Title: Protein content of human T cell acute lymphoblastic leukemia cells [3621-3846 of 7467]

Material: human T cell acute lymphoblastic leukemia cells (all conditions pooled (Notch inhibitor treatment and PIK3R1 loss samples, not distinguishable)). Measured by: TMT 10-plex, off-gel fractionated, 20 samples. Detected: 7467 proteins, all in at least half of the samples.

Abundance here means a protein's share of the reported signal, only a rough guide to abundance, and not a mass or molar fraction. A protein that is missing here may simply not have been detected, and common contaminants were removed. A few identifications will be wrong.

rank	gene	protein	abundance (ppm)
3621	PUS7L	Pseudouridylate synthase PUS7L	19
3622	FAM133B	Protein FAM133B	19
3623	SPATS2	Spermatogenesis-associated serine-rich protein 2	19
3624	CRELD2	Protein disulfide isomerase CRELD2	19
3625	BRK1	Protein BRICK1	19
3626	ILVBL	2-hydroxyacyl-CoA lyase 2	19
3627	JADE1	Protein Jade-1	19
3628	MECOM	Histone-lysine N-methyltransferase MECOM	19
3629	DNAJC17	DnaJ homolog subfamily C member 17	19
3630	RNASET2	Ribonuclease T2	19
3631	NFATC3	Nuclear factor of-activated T-cells, cytoplasmic 3	19
3632	DYNC1LI2	Cytoplasmic dynein 1 light intermediate chain 2	19
3633	PLOD1	Procollagen-lysine,2-oxoglutarate 5-dioxygenase 1	19
3634	TOR1A	Torsin-1A	19
3635	EDRF1	Erythroid differentiation-related factor 1	19
3636	ABHD16A	Alpha/beta hydrolase domain-containing protein 16A	19
3637	R3HDM1	R3H domain-containing protein 1	19
3638	CHP1	Calcineurin B homologous protein 1	19
3639	RFK	Riboflavin kinase	19
3640	IFT27	Intraflagellar transport protein 27 homolog	19
3641	HDAC7	Histone deacetylase 7	19
3642	IQSEC1	IQ motif and SEC7 domain-containing protein 1	19
3643	DVL2	Segment polarity protein dishevelled homolog DVL-2	19
3644	NDUFA13	NADH dehydrogenase [ubiquinone] 1 alpha subcomplex subunit 13	19
3645	RABEPK	Rab9 effector protein with kelch motifs	19
3646	PAFAH1B2	Platelet-activating factor acetylhydrolase IB subunit alpha2	19
3647	CCNL2	Cyclin-L2	19
3648	TBCC	Tubulin-specific chaperone C	19
3649	ASF1B	Histone chaperone ASF1B	19
3650	YRDC	Threonylcarbamoyl-AMP synthase	19
3651	OTULIN	Ubiquitin thioesterase otulin	19
3652	PARS2	Probable proline--tRNA ligase, mitochondrial	19
3653	PLXND1	Plexin-D1	19
3654	FIBP	Acidic fibroblast growth factor intracellular-binding protein	19
3655	SLC30A9	Proton-coupled zinc antiporter SLC30A9, mitochondrial	19
3656	GALT	Galactose-1-phosphate uridylyltransferase	19
3657	PIGK	GPI-anchor transamidase	19
3658	RBMXL1	RNA binding motif protein, X-linked-like-1	19
3659	GPATCH11	Coiled-coil domain-containing protein 75	19
3660	PCLAF	PCNA-associated factor	19
3661	TTK	Dual specificity protein kinase TTK	19
3662	ZBTB8OS	Protein archease	19
3663	ACBD6	Acyl-CoA-binding domain-containing protein 6	19
3664	ARPC3	Actin-related protein 2/3 complex subunit 3	19
3665	ITSN1	Intersectin-1	19
3666	MYBL2	Myb-related protein B	19
3667	LNPK	Endoplasmic reticulum junction formation protein lunapark	19
3668	SDF2	Stromal cell-derived factor 2	19
3669	APTX	Aprataxin	19
3670	LRCH3	DISP complex protein LRCH3	19
3671	CAPN7	Calpain-7	19
3672	TRPT1	tRNA 2'-phosphotransferase 1	19
3673	MED20	Mediator of RNA polymerase II transcription subunit 20	19
3674	ELMOD2	ELMO domain-containing protein 2	19
3675	PIK3C2A	Phosphatidylinositol 4-phosphate 3-kinase C2 domain-containing subunit alpha	19
3676	CPNE2	Copine-2	19
3677	DNAJC5	DnaJ homolog subfamily C member 5	19
3678	KANSL3	KAT8 regulatory NSL complex subunit 3	19
3679	KIAA1217	Sickle tail protein homolog	19
3680	PIK3R2	Phosphatidylinositol 3-kinase regulatory subunit beta	19
3681	PPP3CC	Serine/threonine-protein phosphatase 2B catalytic subunit gamma isoform	19
3682	GEMIN8	Gem-associated protein 8	19
3683	SCLY	Selenocysteine lyase	19
3684	CTH	Cystathionine gamma-lyase	18
3685	SLC25A4	ADP/ATP translocase 1	18
3686	MLLT4	Afadin	18
3687	IRF3	Interferon regulatory factor 3	18
3688	COA6	Cytochrome c oxidase assembly factor 6 homolog	18
3689	COG3	Conserved oligomeric Golgi complex subunit 3	18
3690	NOA1	Nitric oxide-associated protein 1	18
3691	TUBGCP3	Gamma-tubulin complex component 3	18
3692	SEC11A	Signal peptidase complex catalytic subunit SEC11	18
3693	MMS19	MMS19 nucleotide excision repair protein homolog	18
3694	SZRD1	SUZ RNA-binding domain-containing	18
3695	HDAC6	Protein deacetylase HDAC6	18
3696	TARBP1	tRNA (guanosine(18)-2'-O)-methyltransferase TARBP1	18
3697	ZNF100	Zinc finger protein 100	18
3698	MRPS30	Large ribosomal subunit protein mL65	18
3699	BOLA1	BolA-like protein 1	18
3700	C17orf49	Chromosome 17 open reading frame 49	18
3701	WIPF1	WAS/WASL-interacting protein family member 1	18
3702	RASGRP2	RAS guanyl-releasing protein 2	18
3703	GLMN	Glomulin	18
3704	GAS7	Growth arrest-specific protein 7	18
3705	HCFC2	Host cell factor 2	18
3706	UIMC1	BRCA1-A complex subunit RAP80	18
3707	MON2	Protein MON2 homolog	18
3708	ZNF131	Zinc finger protein 131	18
3709	DMXL1	DmX-like protein 1	18
3710	RABEP2	Rab GTPase-binding effector protein 2	18
3711	VPS37B	Vacuolar protein sorting-associated protein 37B	18
3712	TGFBRAP1	Transforming growth factor-beta receptor-associated protein 1	18
3713	KCMF1	E3 ubiquitin-protein ligase KCMF1	18
3714	ATP5ME	ATP synthase F(0) complex subunit e, mitochondrial	18
3715	SLC25A19	Mitochondrial thiamine pyrophosphate carrier	18
3716	RNF123	E3 ubiquitin-protein ligase RNF123	18
3717	N4BP1	NEDD4-binding protein 1	18
3718	TTI1	TELO2-interacting protein 1 homolog	18
3719	MRPL16	Large ribosomal subunit protein uL16m	18
3720	TRAF5	TNF receptor-associated factor 5	18
3721	ZNF451	E3 SUMO-protein ligase ZNF451	18
3722	PRDM15	PR domain zinc finger protein 15	18
3723	DMAC2L	ATP synthase subunit s, mitochondrial	18
3724	SIKE1	Suppressor of IKBKE 1	18
3725	PIK3CA	Phosphatidylinositol 4,5-bisphosphate 3-kinase catalytic subunit alpha isoform	18
3726	PUDP	Pseudouridine-5'-phosphatase	18
3727	GAMT	Guanidinoacetate N-methyltransferase	18
3728	RASA1	Ras GTPase-activating protein 1	18
3729	ELMSAN1	Mitotic deacetylase-associated SANT domain protein	18
3730	MKLN1	Muskelin	18
3731	HPCAL1	Hippocalcin-like protein 1	18
3732	PTPRA	Receptor-type tyrosine-protein phosphatase alpha	18
3733	ZNF330	Zinc finger protein 330	18
3734	HMG20B	SWI/SNF-related matrix-associated actin-dependent regulator of chromatin subfamily E member 1-related	18
3735	MRPL43	39S ribosomal protein L43, mitochondrial	18
3736	MED30	Mediator of RNA polymerase II transcription subunit 30	18
3737	GKAP1	G kinase-anchoring protein 1	18
3738	ZNF609	Zinc finger protein 609	18
3739	TMEM245	Transmembrane protein 245	18
3740	TBCK	TBC domain-containing protein kinase-like protein	18
3741	RALBP1	RalA-binding protein 1	18
3742	FDXR	NADPH:adrenodoxin oxidoreductase, mitochondrial	18
3743	MFGE8	Lactadherin	18
3744	NDUFB8	NADH dehydrogenase [ubiquinone] 1 beta subcomplex subunit 8, mitochondrial	18
3745	URI1	Unconventional prefoldin RPB5 interactor 1	18
3746	CWC25	Pre-mRNA-splicing factor CWC25 homolog	18
3747	PIH1D1	PIH1 domain-containing protein 1	18
3748	TAX1BP1	Tax1-binding protein 1	18
3749	IFT81	Intraflagellar transport protein 81 homolog	17
3750	TCEANC2	Transcription elongation factor A N-terminal and central domain-containing protein 2	17
3751	TP53BP2	Apoptosis-stimulating of p53 protein 2	17
3752	SMG8	Nonsense-mediated mRNA decay factor SMG8	17
3753	PFN2	Profilin	17
3754	ARK2N	Protein ARK2N	17
3755	FAM91A1	Protein FAM91A1	17
3756	NINJ2	Ninjurin 2, isoform CRA_a	17
3757	PPFIBP1	Liprin-beta-1	17
3758	REEP5	Receptor expression-enhancing protein 5	17
3759	KAT6A	Histone acetyltransferase	17
3760	RPUSD2	Pseudouridylate synthase RPUSD2	17
3761	PRKAB1	5'-AMP-activated protein kinase subunit beta-1	17
3762	KIF18A	Kinesin-like protein KIF18A	17
3763	TAF2	Transcription initiation factor TFIID subunit 2	17
3764	TRIM16	Tripartite motif-containing protein 16	17
3765	GTPBP10	GTP-binding protein 10	17
3766	GALE	UDP-glucose 4-epimerase	17
3767	POC1A	POC1 centriolar protein homolog A	17
3768	CEP135	Centrosomal protein of 135 kDa	17
3769	XIAP	E3 ubiquitin-protein ligase XIAP	17
3770	CDYL	Chromodomain Y-like protein	17
3771	MED27	Mediator of RNA polymerase II transcription subunit 27	17
3772	SAP30L	Histone deacetylase complex subunit SAP30L	17
3773	TESC	Calcineurin B homologous protein 3	17
3774	DHRS7	Dehydrogenase/reductase SDR family member 7	17
3775	RAB11FIP1	Rab11 family-interacting protein 1	17
3776	SKA2	Spindle and kinetochore-associated protein 2	17
3777	BID	BH3-interacting domain death agonist	17
3778	TIFA	TRAF-interacting protein with FHA domain-containing protein A	17
3779	UBE2E1	Ubiquitin-conjugating enzyme E2 E1	17
3780	GNB1L	Guanine nucleotide-binding protein subunit beta-like protein 1	17
3781	STK11IP	Serine/threonine-protein kinase 11-interacting protein	17
3782	C1D	Nuclear nucleic acid-binding protein C1D	17
3783	FIRRM	FIGNL1-interacting regulator of recombination and mitosis	17
3784	ZNF830	Zinc finger protein 830	17
3785	LCMT1	Leucine carboxyl methyltransferase 1	17
3786	COG7	Conserved oligomeric Golgi complex subunit 7	17
3787	PTMA	Prothymosin alpha	17
3788	NME4	Nucleoside diphosphate kinase	17
3789	ORC5	Origin recognition complex subunit 5	17
3790	CBL	E3 ubiquitin-protein ligase CBL	17
3791	AUP1	Lipid droplet-regulating VLDL assembly factor AUP1	17
3792	PEA15	Astrocytic phosphoprotein PEA-15	17
3793	BLOC1S1	Biogenesis of lysosome-related organelles complex 1 subunit 1	17
3794	RABGGTA	Geranylgeranyl transferase type-2 subunit alpha	17
3795	QTRT2	Queuine tRNA-ribosyltransferase accessory subunit 2	17
3796	SUPT20H	Transcription factor SPT20 homolog	17
3797	SLC39A7	Zinc transporter SLC39A7	17
3798	GMPPA	Mannose-1-phosphate guanylyltransferase regulatory subunit alpha	17
3799	MTMR1	Phosphatidylinositol-3,5-bisphosphate 3-phosphatase	17
3800	NPTN	Neuroplastin	17
3801	SPG7	Paraplegin	17
3802	TSSC1	EARP and GARP complex-interacting protein 1	17
3803	ZNF768	Zinc finger protein 768	17
3804	MRPL52	Large ribosomal subunit protein mL52	17
3805	LACTB2	Endoribonuclease LACTB2	17
3806	NCKAP1	Nck-associated protein 1	17
3807	SCO1	Protein SCO1 homolog, mitochondrial	17
3808	STX8	Syntaxin-8	17
3809	JAK3	Tyrosine-protein kinase JAK3	17
3810	PHACTR4	Phosphatase and actin regulator 4	17
3811	RPS6KB1	Ribosomal protein S6 kinase beta-1	17
3812	ANAPC10	Anaphase-promoting complex subunit 10	17
3813	TRIP10	Cdc42-interacting protein 4	17
3814	WDR37	WD repeat-containing protein 37	17
3815	MRPL42	Large ribosomal subunit protein mL42	17
3816	SELENOH	Selenoprotein H	17
3817	SEPSECS	O-phosphoseryl-tRNA(Sec) selenium transferase	16
3818	TRIM4	E3 ubiquitin-protein ligase TRIM4	16
3819	IFI35	Interferon-induced 35 kDa protein	16
3820	ZMYM1	Zinc finger MYM-type protein 1	16
3821	ALAD	Delta-aminolevulinic acid dehydratase	16
3822	ALMS1	Centrosome-associated protein ALMS1	16
3823	TMX4	Thioredoxin-related transmembrane protein 4	16
3824	KMT2B	Histone-lysine N-methyltransferase 2B	16
3825	DNPH1	5-hydroxymethyl-dUMP N-hydrolase	16
3826	POU2F1	POU domain, class 2, transcription factor 1	16
3827	TSEN34	tRNA-splicing endonuclease subunit Sen34	16
3828	PRKCH	Protein kinase C eta type	16
3829	GCH1	GTP cyclohydrolase 1	16
3830	NUBPL	Iron-sulfur cluster transfer protein NUBPL	16
3831	EIF4EBP2	Eukaryotic translation initiation factor 4E-binding protein 2	16
3832	ADAM10	Disintegrin and metalloproteinase domain-containing protein 10	16
3833	AFTPH	Aftiphilin	16
3834	FAM3C	Protein FAM3C	16
3835	IKBKB	Inhibitor of nuclear factor kappa-B kinase subunit beta	16
3836	MRPL55	39S ribosomal protein L55, mitochondrial	16
3837	SYPL1	Synaptophysin-like protein 1	16
3838	RNPC3	RNA-binding region-containing protein 3	16
3839	FOXJ3	Forkhead box protein J3	16
3840	MED12L	Mediator of RNA polymerase II transcription subunit 12-like protein	16
3841	DHODH	Dihydroorotate dehydrogenase (quinone), mitochondrial	16
3842	TCF12	Transcription factor 12	16
3843	NIT1	Deaminated glutathione amidase	16
3844	RPS19BP1	Active regulator of SIRT1	16
3845	FBXO5	F-box only protein 5	16
3846	TIMMDC1	Complex I assembly factor TIMMDC1, mitochondrial	16